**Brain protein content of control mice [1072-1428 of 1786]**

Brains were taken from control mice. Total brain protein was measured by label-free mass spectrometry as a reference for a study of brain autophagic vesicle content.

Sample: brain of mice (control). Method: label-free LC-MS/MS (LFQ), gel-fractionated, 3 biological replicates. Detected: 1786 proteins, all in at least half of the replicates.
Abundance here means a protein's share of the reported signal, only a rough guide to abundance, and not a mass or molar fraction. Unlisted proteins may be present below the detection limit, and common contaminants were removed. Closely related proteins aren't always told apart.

1072. Scyl2 SCY1-like protein 2	58 ppm
1073. A0A0J9YV32	58 ppm
1074. Ocrl Inositol polyphosphate 5-phosphatase OCRL	58 ppm
1075. Tars3 Threonine--tRNA ligase 2, cytoplasmic	58 ppm
1076. Smarca4 SWI/SNF-related matrix-associated actin-dependent regulator of chromatin subfamily A member 4	57 ppm
1077. Atp6v0d1 V-type proton ATPase subunit d 1	57 ppm
1078. Vapa Vesicle-associated membrane protein-associated protein A	57 ppm
1079. Smc3 Structural maintenance of chromosomes protein 3	57 ppm
1080. Osbp Oxysterol-binding protein 1	57 ppm
1081. H1-3 Histone H1.3	57 ppm, found in 2 of 3
1082. Arhgap44 Rho GTPase-activating protein 44	57 ppm
1083. Dctn4 Dynactin subunit 4	57 ppm
1084. Cntnap4 Contactin-associated protein-like 4	57 ppm
1085. Tspan7 Tetraspanin-7	56 ppm
1086. Rabl6 Rab-like protein 6	56 ppm
1087. Clptm1 Putative lipid scramblase CLPTM1	56 ppm
1088. Endod1 Endonuclease domain-containing 1 protein	56 ppm
1089. H1-0 Histone H1.0	56 ppm, found in 2 of 3
1090. Prepl Prolyl endopeptidase-like	55 ppm
1091. Lamp1 Lysosome-associated membrane glycoprotein 1	55 ppm
1092. Cnnm1 Metal transporter CNNM1	55 ppm
1093. Arrb1 Beta-arrestin-1	55 ppm
1094. Hmcn2 Hemicentin-2	55 ppm
1095. Sik3 Serine/threonine-protein kinase SIK3	55 ppm
1096. Sorl1 Sortilin-related receptor	55 ppm
1097. Erc1 ELKS/Rab6-interacting/CAST family member 1	54 ppm
1098. Mast3 Microtubule-associated serine/threonine-protein kinase 3	54 ppm
1099. Atp5mf ATP synthase F(0) complex subunit f, mitochondrial	54 ppm
1100. Stt3a Dolichyl-diphosphooligosaccharide--protein glycosyltransferase subunit STT3A	54 ppm
1101. Ubqln1 Ubiquilin-1	54 ppm
1102. Agap3 Arf-GAP with GTPase, ANK repeat and PH domain-containing protein 3	54 ppm
1103. Klc2 Kinesin light chain 2	54 ppm
1104. Synpo Synaptopodin	54 ppm
1105. Prrt3 Proline-rich transmembrane protein 3	54 ppm
1106. Ap2s1 AP-2 complex subunit sigma	53 ppm
1107. Abcf2 ATP-binding cassette sub-family F member 2	53 ppm
1108. Faah Fatty-acid amide hydrolase 1	53 ppm
1109. Zfyve1 Zinc finger FYVE domain-containing protein 1	53 ppm
1110. Numa1 Nuclear mitotic apparatus protein 1	53 ppm
1111. Scrn1 Secernin-1	53 ppm
1112. Abcd3 ATP-binding cassette sub-family D member 3	53 ppm
1113. Sdhc Succinate dehydrogenase cytochrome b560 subunit, mitochondrial	53 ppm
1114. Wdr44 WD repeat-containing protein 44	53 ppm
1115. Sdk2 Protein sidekick-2	53 ppm
1116. Herc1 HECT-type E3 ubiquitin transferase	53 ppm
1117. Gnai2 Guanine nucleotide-binding protein G(i) subunit alpha-2	53 ppm
1118. Aldh9a1 4-trimethylaminobutyraldehyde dehydrogenase	53 ppm
1119. Eml1 Echinoderm microtubule-associated protein-like 1	52 ppm
1120. Sf3b2 Splicing factor 3B subunit 2	52 ppm
1121. Itgb1 Integrin beta-1	51 ppm
1122. Tmx3 Protein disulfide-isomerase TMX3	51 ppm, found in 2 of 3
1123. Cd47 Leukocyte surface antigen CD47	51 ppm, found in 2 of 3
1124. Kpna3 Importin subunit alpha-4	51 ppm
1125. Hectd1 E3 ubiquitin-protein ligase HECTD1	51 ppm
1126. Pgap1 GPI inositol-deacylase	51 ppm
1127. Eif5b Eukaryotic translation initiation factor 5B	51 ppm
1128. Aldh1b1 Aldehyde dehydrogenase X, mitochondrial	51 ppm
1129. Scamp1 Secretory carrier-associated membrane protein 1	50 ppm
1130. Wnk2 Serine/threonine-protein kinase WNK2	50 ppm
1131. Capzb F-actin-capping protein subunit beta	50 ppm
1132. Folh1 Glutamate carboxypeptidase 2	50 ppm
1133. Gpc1 Glypican-1	50 ppm
1134. Lgi3 Leucine-rich repeat LGI family member 3	50 ppm
1135. Dlgap3 Disks large-associated protein 3	49 ppm
1136. Exoc6b Exocyst complex component 6B	49 ppm
1137. Hgs Hepatocyte growth factor-regulated tyrosine kinase substrate	49 ppm
1138. Gclc Glutamate--cysteine ligase catalytic subunit	49 ppm
1139. Vps33b Vacuolar protein sorting-associated protein 33B	49 ppm
1140. Ralgapb Ral GTPase-activating protein subunit beta	49 ppm
1141. Thsd7a Thrombospondin type-1 domain-containing protein 7A	49 ppm
1142. Hnrnpll Heterogeneous nuclear ribonucleoprotein L-like	49 ppm
1143. Stt3b Dolichyl-diphosphooligosaccharide--protein glycosyltransferase subunit STT3B	49 ppm
1144. Gnaz Guanine nucleotide-binding protein G(z) subunit alpha	48 ppm
1145. Hnrnpc Heterogeneous nuclear ribonucleoproteins C1/C2	48 ppm, found in 2 of 3
1146. Lrrc8a Volume-regulated anion channel subunit LRRC8A	48 ppm
1147. Man2c1 Alpha-mannosidase 2C1	48 ppm
1148. Plpp3 Phospholipid phosphatase 3	48 ppm
1149. Ptk2 Focal adhesion kinase 1	48 ppm
1150. Abce1 ATP-binding cassette sub-family E member 1	47 ppm
1151. Atp5po ATP synthase peripheral stalk subunit OSCP, mitochondrial	47 ppm
1152. Sv2c Synaptic vesicle glycoprotein 2C	47 ppm
1153. Gys1 Glycogen [starch] synthase, muscle	47 ppm
1154. Ctps1 CTP synthase 1	47 ppm
1155. Usp15 Ubiquitin carboxyl-terminal hydrolase 15	47 ppm
1156. Gtpbp1 GTP-binding protein 1	47 ppm
1157. Mtch1 Mitochondrial carrier homolog 1	47 ppm
1158. Afdn Afadin	47 ppm
1159. Nptx1 Neuronal pentraxin-1	47 ppm
1160. Nherf1 Na(+)/H(+) exchange regulatory cofactor NHE-RF1	46 ppm, found in 2 of 3
1161. Anpep Aminopeptidase N	46 ppm
1162. Pnpt1 Polyribonucleotide nucleotidyltransferase 1, mitochondrial	46 ppm
1163. Cntn4 Contactin-4	46 ppm
1164. Clpb Mitochondrial disaggregase	46 ppm
1165. Kiaa1549 UPF0606 protein KIAA1549	46 ppm
1166. Nectin1 Nectin-1	46 ppm
1167. Ube2v1 Ubiquitin-conjugating enzyme E2 variant 1	46 ppm
1168. Magi2 Membrane-associated guanylate kinase, WW and PDZ domain-containing protein 2	46 ppm
1169. Vps16 Vacuolar protein sorting-associated protein 16 homolog	46 ppm
1170. Phb2 Prohibitin-2	46 ppm
1171. Ppm1f Protein phosphatase 1F	46 ppm
1172. H2ax Histone H2AX	45 ppm
1173. Tenm1 Teneurin-1	45 ppm
1174. Cpt1a Carnitine O-palmitoyltransferase 1, liver isoform	45 ppm
1175. Plppr4 Phospholipid phosphatase-related protein type 4	45 ppm
1176. Stim1 Stromal interaction molecule 1	45 ppm
1177. Kcna4 Potassium voltage-gated channel subfamily A member 4	45 ppm
1178. Eif4b Eukaryotic translation initiation factor 4B	45 ppm, found in 2 of 3
1179. Crym Ketimine reductase mu-crystallin	45 ppm
1180. Cnot1 CCR4-NOT transcription complex subunit 1	45 ppm
1181. Atp6v1c1 V-type proton ATPase subunit C 1	45 ppm
1182. Hcn1 Potassium/sodium hyperpolarization-activated cyclic nucleotide-gated channel 1	44 ppm
1183. Hnrnph1 Heterogeneous nuclear ribonucleoprotein H	44 ppm
1184. Trim46 Tripartite motif-containing protein 46	44 ppm
1185. Avl9 Late secretory pathway protein AVL9 homolog	44 ppm
1186. Dhx30 ATP-dependent RNA helicase DHX30	44 ppm
1187. Pcbp1 Poly(rC)-binding protein 1	44 ppm
1188. Cd34 Hematopoietic progenitor cell antigen CD34	44 ppm
1189. Arf1/Arf3/Arf2 ADP-ribosylation factor 1	44 ppm
1190. Map1s Microtubule-associated protein 1S	44 ppm
1191. Kiaa0513 Uncharacterized protein KIAA0513	44 ppm
1192. Arl6ip5 PRA1 family protein 3	44 ppm
1193. Pls1 Plastin-1	44 ppm
1194. Gabrb2 Gamma-aminobutyric acid receptor subunit beta-2	43 ppm
1195. Ago2 Protein argonaute-2	43 ppm
1196. Pgm3 Phosphoacetylglucosamine mutase	43 ppm
1197. Rmdn3 Regulator of microtubule dynamics protein 3	43 ppm
1198. Itgb8 Integrin beta-8	43 ppm
1199. Mark1 Serine/threonine-protein kinase MARK1	43 ppm
1200. Ncln BOS complex subunit NCLN	43 ppm
1201. Slc7a11 Cystine/glutamate transporter	43 ppm
1202. Hnrnpul1 Heterogeneous nuclear ribonucleoprotein U-like protein 1	43 ppm
1203. Kifbp KIF-binding protein	43 ppm
1204. Eif5 Eukaryotic translation initiation factor 5	43 ppm
1205. Ubxn6 UBX domain-containing protein 6	43 ppm
1206. Gart Trifunctional purine biosynthetic protein adenosine-3	43 ppm
1207. Idh3g Isocitrate dehydrogenase [NAD] subunit gamma 1, mitochondrial	42 ppm
1208. Dync1li2 Cytoplasmic dynein 1 light intermediate chain 2	42 ppm
1209. Ptcd3 Small ribosomal subunit protein mS39	42 ppm
1210. Asns Asparagine synthetase [glutamine-hydrolyzing]	42 ppm
1211. Calcoco1 Calcium-binding and coiled-coil domain-containing protein 1	42 ppm
1212. Ca2 Carbonic anhydrase 2	42 ppm, found in 2 of 3
1213. RO60 RNA-binding protein Ro60	42 ppm
1214. Ecpas Proteasome adapter and scaffold protein ECM29	42 ppm
1215. Snca Alpha-synuclein	42 ppm, found in 2 of 3
1216. Slc7a8 Large neutral amino acids transporter small subunit 2	41 ppm
1217. Adcyap1r1 Pituitary adenylate cyclase-activating polypeptide type I receptor	41 ppm
1218. Fyn Tyrosine-protein kinase Fyn	41 ppm
1219. Fmn2 Formin-2	41 ppm
1220. Hycc2 Hyccin 2	41 ppm
1221. Dstn Destrin	41 ppm
1222. Rangap1 Ran GTPase-activating protein 1	41 ppm
1223. Sos1 Son of sevenless homolog 1	41 ppm
1224. Fubp1 Far upstream element-binding protein 1	40 ppm
1225. Nup210 Nuclear pore membrane glycoprotein 210	40 ppm
1226. Atp6ap1 V-type proton ATPase subunit S1	40 ppm
1227. Stmn1 Stathmin	40 ppm, found in 2 of 3
1228. Cpt2 Carnitine O-palmitoyltransferase 2, mitochondrial	40 ppm
1229. Rps3a Small ribosomal subunit protein eS1	40 ppm
1230. Ablim2 Actin-binding LIM protein 2	40 ppm
1231. Slc7a5 Large neutral amino acids transporter small subunit 1	40 ppm
1232. Sf3a3 Splicing factor 3A subunit 3	40 ppm
1233. Pcyox1l Prenylcysteine oxidase 1-like	40 ppm
1234. Cdipt CDP-diacylglycerol--inositol 3-phosphatidyltransferase	39 ppm
1235. Hdac6 Protein deacetylase HDAC6	39 ppm
1236. Ddx46 Probable ATP-dependent RNA helicase DDX46	39 ppm
1237. Xpo5 Exportin-5	39 ppm
1238. Tmem63b Mechanosensitive cation channel TMEM63B	39 ppm
1239. Dagla Diacylglycerol lipase-alpha	39 ppm
1240. Exoc1 Exocyst complex component 1	39 ppm
1241. Gdi2 Rab GDP dissociation inhibitor beta	39 ppm
1242. Cat Catalase	39 ppm
1243. Dnajc5 DnaJ homolog subfamily C member 5	39 ppm
1244. Usp32 Ubiquitin carboxyl-terminal hydrolase 32	39 ppm
1245. Myadm Myeloid-associated differentiation marker	39 ppm
1246. Pde4b Phosphodiesterase	39 ppm
1247. Tjp2 Tight junction protein 2	39 ppm
1248. C2cd2l Phospholipid transfer protein C2CD2L	39 ppm, found in 2 of 3
1249. Pigs GPI-anchor transamidase component PIGS	38 ppm
1250. Zzef1 Zinc finger ZZ-type and EF-hand domain-containing protein 1	38 ppm
1251. Esyt1 Extended synaptotagmin-1	38 ppm
1252. Adcy2 Adenylate cyclase type 2	38 ppm
1253. Rpl13 Large ribosomal subunit protein eL13	38 ppm, found in 2 of 3
1254. Slc30a1 Proton-coupled zinc antiporter SLC30A1	38 ppm
1255. Pak2 Serine/threonine-protein kinase PAK 2	38 ppm
1256. Nap1l4 Nucleosome assembly protein 1-like 4	38 ppm
1257. Ddhd2 Triacylglycerol hydrolase DDHD2	38 ppm
1258. Api5 Apoptosis inhibitor 5	38 ppm
1259. Lama2 Laminin subunit alpha-2	38 ppm, found in 2 of 3
1260. Ndufv1 NADH dehydrogenase [ubiquinone] flavoprotein 1, mitochondrial	38 ppm
1261. Gatd3 Glutamine amidotransferase-like class 1 domain-containing protein 3, mitochondrial	38 ppm
1262. Slc6a9 Sodium- and chloride-dependent glycine transporter 1	37 ppm
1263. D430041D05Rik RIKEN cDNA D430041D05 gene	37 ppm
1264. Wdr26 WD repeat-containing protein 26	37 ppm
1265. Slc4a3 Anion exchange protein 3	37 ppm
1266. Daam2 Disheveled-associated activator of morphogenesis 2	37 ppm
1267. Dgkg Diacylglycerol kinase gamma	37 ppm
1268. Wasl Actin nucleation-promoting factor WASL	37 ppm, found in 2 of 3
1269. Vps8 Vacuolar protein sorting-associated protein 8 homolog	36 ppm
1270. Gaa Lysosomal alpha-glucosidase	36 ppm
1271. Zfr Zinc finger RNA-binding protein	36 ppm
1272. Nup205 Nucleoporin 205	36 ppm
1273. Dock1 Dedicator of cytokinesis protein 1	36 ppm
1274. Prune1 Exopolyphosphatase PRUNE1	36 ppm
1275. Ptprn2 Receptor-type tyrosine-protein phosphatase N2	36 ppm
1276. Ahnak AHNAK nucleoprotein	36 ppm
1277. Vps26b Vacuolar protein sorting-associated protein 26B	36 ppm, found in 2 of 3
1278. Nmt1 Glycylpeptide N-tetradecanoyltransferase 1	36 ppm
1279. Slc27a1 Long-chain fatty acid transport protein 1	36 ppm
1280. Nceh1 Neutral cholesterol ester hydrolase 1	36 ppm
1281. Csrp1 Cysteine and glycine-rich protein 1	36 ppm
1282. Cspg4 Chondroitin sulfate proteoglycan 4	36 ppm
1283. Kidins220 Kinase D-interacting substrate of 220 kDa	35 ppm
1284. Rasgrf1 Ras-specific guanine nucleotide-releasing factor 1	35 ppm
1285. Efl1 Elongation factor-like GTPase 1	35 ppm
1286. Mybbp1a Myb-binding protein 1A	35 ppm
1287. Top1 DNA topoisomerase 1	35 ppm
1288. Vsnl1 Visinin-like protein 1	35 ppm
1289. Cdh11 Cadherin-11	35 ppm
1290. Syt7 Synaptotagmin-7	35 ppm
1291. Specc1 Cytospin-B	35 ppm, found in 2 of 3
1292. Gfap Glial fibrillary acidic protein	35 ppm
1293. Tppp Tubulin polymerization-promoting protein	35 ppm, found in 2 of 3
1294. Gda Guanine deaminase	35 ppm
1295. Coasy Bifunctional coenzyme A synthase	35 ppm
1296. Apba1 Amyloid-beta A4 precursor protein-binding family A member 1	35 ppm
1297. Dtna Dystrobrevin alpha	35 ppm
1298. Pik3c3 Phosphatidylinositol 3-kinase catalytic subunit type 3	35 ppm
1299. Slc4a8 Electroneutral sodium bicarbonate exchanger 1	35 ppm, found in 2 of 3
1300. Nedd4 E3 ubiquitin-protein ligase NEDD4	35 ppm
1301. Bmpr2 Bone morphogenetic protein receptor type-2	35 ppm
1302. Ppp2r5e Serine/threonine-protein phosphatase 2A 56 kDa regulatory subunit epsilon isoform	34 ppm
1303. Sorbs2 Sorbin and SH3 domain-containing protein 2	34 ppm
1304. Gba1 Lysosomal acid glucosylceramidase	34 ppm, found in 2 of 3
1305. Dock10 Dedicator of cytokinesis protein 10	34 ppm
1306. Mogs Mannosyl-oligosaccharide glucosidase	34 ppm
1307. Lrp1b Low-density lipoprotein receptor-related protein 1B	34 ppm
1308. Ftl1 Ferritin light chain 1	34 ppm
1309. Dock7 Dedicator of cytokinesis protein 7	33 ppm
1310. Slc2a13 Proton myo-inositol cotransporter	33 ppm
1311. Psap Prosaposin	33 ppm
1312. Coro2a Coronin-2A	33 ppm
1313. Gga3 ADP-ribosylation factor-binding protein GGA3	33 ppm
1314. Scfd1 Sec1 family domain-containing protein 1	33 ppm
1315. Dmxl1 DmX-like protein 1	33 ppm
1316. Sarm1 NAD(+) hydrolase SARM1	33 ppm
1317. Adgrb3 Adhesion G protein-coupled receptor B3	33 ppm
1318. Aifm3 Apoptosis-inducing factor 3	33 ppm
1319. Map3k5 Mitogen-activated protein kinase kinase kinase 5	33 ppm
1320. Hdac2/Hdac1 Histone deacetylase 2	33 ppm
1321. Sgsm1 Small G protein signaling modulator 1	32 ppm
1322. Nlgn3 Neuroligin-3	32 ppm
1323. Tom1l2 TOM1-like protein 2	32 ppm
1324. Ajm1 Apical junction component 1 homolog	32 ppm
1325. Strn3 Striatin-3	32 ppm, found in 2 of 3
1326. Slc4a1 Band 3 anion transport protein	32 ppm
1327. Anapc1 Anaphase-promoting complex subunit 1	32 ppm
1328. Fbxo41 F-box only protein 41	32 ppm, found in 2 of 3
1329. Rps6ka2 Ribosomal protein S6 kinase alpha-2	32 ppm
1330. Rab14 Ras-related protein Rab-14	32 ppm, found in 2 of 3
1331. Tsc2 Tuberin	32 ppm
1332. Pnpla8 Calcium-independent phospholipase A2-gamma	32 ppm
1333. Septin4 Septin-4	32 ppm
1334. Sparcl1 SPARC-like protein 1	32 ppm
1335. Ermp1 Endoplasmic reticulum metallopeptidase 1	31 ppm
1336. Cpm Carboxypeptidase M	31 ppm
1337. Mapre2 Microtubule-associated protein RP/EB family member 2	31 ppm
1338. Pcdh7 Protocadherin 7	31 ppm
1339. Cluh Clustered mitochondria protein homolog	31 ppm
1340. Igf2r Cation-independent mannose-6-phosphate receptor	31 ppm
1341. Ehd4 EH domain-containing protein 4	31 ppm
1342. Rab3b Ras-related protein Rab-3B	31 ppm
1343. Pip4k2a Phosphatidylinositol 5-phosphate 4-kinase type-2 alpha	31 ppm
1344. Homer1 Homer protein homolog 1	31 ppm
1345. Ddx39b/Ddx39a Spliceosome RNA helicase Ddx39b	30 ppm
1346. Camkk1 Calcium/calmodulin-dependent protein kinase kinase 1	30 ppm
1347. Slc30a3 Probable proton-coupled zinc antiporter SLC30A3	30 ppm
1348. Grik2 Glutamate receptor ionotropic, kainate 2	30 ppm
1349. Kit Mast/stem cell growth factor receptor Kit	30 ppm
1350. Rock1 Rho-associated protein kinase 1	30 ppm
1351. Acsf3 Malonate--CoA ligase ACSF3, mitochondrial	30 ppm
1352. H3-3a/H3c2/H3c1/… Histone H3.3	30 ppm, found in 2 of 3
1353. Acsl4 Long-chain-fatty-acid--CoA ligase 4	30 ppm
1354. Coro7 Coronin-7	30 ppm
1355. Arih1 E3 ubiquitin-protein ligase ARIH1	30 ppm
1356. Slc4a7 Sodium bicarbonate cotransporter 3	30 ppm, found in 2 of 3
1357. Lrrc4b Leucine-rich repeat-containing protein 4B	30 ppm
1358. Hmgcs1 Hydroxymethylglutaryl-CoA synthase, cytoplasmic	30 ppm
1359. Apeh Acylamino-acid-releasing enzyme	30 ppm
1360. Hid1 Protein HID1	29 ppm
1361. Srrt Serrate RNA effector molecule homolog	29 ppm
1362. Mtch2 Mitochondrial carrier homolog 2	29 ppm
1363. Ctnna1 Catenin alpha-1	29 ppm
1364. Phyhipl Phytanoyl-CoA hydroxylase-interacting protein-like	29 ppm
1365. Egfr Epidermal growth factor receptor	29 ppm
1366. Abi1 Abl interactor 1	29 ppm, found in 2 of 3
1367. Celf2 CUGBP Elav-like family member 2	29 ppm
1368. Uba2 SUMO-activating enzyme subunit 2	29 ppm
1369. Gsr Glutathione reductase, mitochondrial	29 ppm
1370. Ntrk3 NT-3 growth factor receptor	29 ppm
1371. Eif2b5 Translation initiation factor eIF2B subunit epsilon	28 ppm
1372. Kcnc1 Voltage-gated potassium channel KCNC1	28 ppm, found in 2 of 3
1373. Rasa1 Ras GTPase-activating protein 1	28 ppm
1374. Ndufa6 NADH dehydrogenase [ubiquinone] 1 alpha subcomplex subunit 6	28 ppm, found in 2 of 3
1375. Rin1 Ras and Rab interactor 1	28 ppm
1376. Pzp Pregnancy zone protein	28 ppm
1377. Ap3m2 AP-3 complex subunit mu-2	28 ppm
1378. Kcnq2 Potassium voltage-gated channel subfamily KQT member 2	28 ppm
1379. Hspg2 Basement membrane-specific heparan sulfate proteoglycan core protein	28 ppm, found in 2 of 3
1380. Mcu Calcium uniporter protein, mitochondrial	28 ppm
1381. Skt Sickle tail protein	28 ppm
1382. Pex5l PEX5-related protein	28 ppm
1383. Nucb1 Nucleobindin-1	28 ppm, found in 2 of 3
1384. Tmem121b Transmembrane protein 121B	27 ppm
1385. Acss2 Acetyl-coenzyme A synthetase, cytoplasmic	27 ppm
1386. Cyrib CYFIP-related Rac1 interactor B	27 ppm
1387. Ralbp1 RalA-binding protein 1	27 ppm
1388. Pepd Xaa-Pro dipeptidase	27 ppm
1389. Trpv2 Transient receptor potential cation channel subfamily V member 2	27 ppm
1390. Adam10 Disintegrin and metalloproteinase domain-containing protein 10	27 ppm
1391. mt-Nd2 NADH-ubiquinone oxidoreductase chain 2	27 ppm
1392. Tsc1 Hamartin	27 ppm
1393. Slc24a4 Sodium/potassium/calcium exchanger 4	27 ppm
1394. Bltp3b Bridge-like lipid transfer protein family member 3B	27 ppm
1395. Serbp1 SERPINE1 mRNA-binding protein 1	27 ppm
1396. Nampt Nicotinamide phosphoribosyltransferase	27 ppm
1397. Lgi2 Leucine-rich repeat LGI family member 2	27 ppm
1398. Plcb3 1-phosphatidylinositol 4,5-bisphosphate phosphodiesterase beta-3	27 ppm
1399. Ccdc93 Coiled-coil domain-containing protein 93	26 ppm
1400. Abcc8 ATP-binding cassette sub-family C member 8	26 ppm
1401. Epg5 Ectopic P granules protein 5 homolog	26 ppm
1402. Prkaa2 5'-AMP-activated protein kinase catalytic subunit alpha-2	26 ppm
1403. Atp2c1 Calcium-transporting ATPase type 2C member 1	26 ppm
1404. Nploc4 Nuclear protein localization protein 4 homolog	26 ppm
1405. Pitpnm3 Membrane-associated phosphatidylinositol transfer protein 3	26 ppm
1406. Arhgap1 Rho GTPase-activating protein 1	26 ppm
1407. Ero1a ERO1-like protein alpha	26 ppm
1408. Gbe1 1,4-alpha-glucan-branching enzyme	26 ppm
1409. Hap1 Huntingtin-associated protein 1	26 ppm, found in 2 of 3
1410. Prdx6 Peroxiredoxin-6	26 ppm, found in 2 of 3
1411. Ywhaq 14-3-3 protein theta	26 ppm, found in 2 of 3
1412. Ephb2 Ephrin type-B receptor 2	25 ppm, found in 2 of 3
1413. Dars2 Aspartate--tRNA ligase, mitochondrial	25 ppm
1414. Rbm39 RNA-binding protein 39	25 ppm
1415. Trim9 E3 ubiquitin-protein ligase TRIM9	25 ppm
1416. Mtif2 Translation initiation factor IF-2, mitochondrial	25 ppm
1417. Th Tyrosine 3-monooxygenase	25 ppm, found in 2 of 3
1418. Impdh2 Inosine-5'-monophosphate dehydrogenase 2	25 ppm
1419. Nup93 Nuclear pore complex protein Nup93	25 ppm
1420. Carm1 Histone-arginine methyltransferase CARM1	25 ppm
1421. Polr2b DNA-directed RNA polymerase II subunit RPB2	25 ppm
1422. Ampd3 AMP deaminase 3	25 ppm
1423. Supv3l1 ATP-dependent RNA helicase SUPV3L1, mitochondrial	25 ppm
1424. Pomgnt2 Protein O-linked-mannose beta-1,4-N-acetylglucosaminyltransferase 2	25 ppm
1425. Atrn Attractin	24 ppm
1426. Rhot2 Mitochondrial Rho GTPase 2	24 ppm
1427. Arfgef1 Brefeldin A-inhibited guanine nucleotide-exchange protein 1	24 ppm
1428. Pcdh10 Protocadherin 10	24 ppm